## HIBCH – 3-hydroxyisobutyryl-CoA hydrolase, mitochondrial in Cavia porcellus

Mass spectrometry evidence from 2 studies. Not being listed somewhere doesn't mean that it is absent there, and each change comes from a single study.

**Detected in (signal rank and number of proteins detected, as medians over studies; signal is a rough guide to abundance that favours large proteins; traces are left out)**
- cochlea — no. 370 of 1300 (1 study)
- choroid — no. 980 of 6700 (1 study)
- retina — no. 1000 of 6600 (1 study)
- sclera — no. 2300 of 6100 (1 study)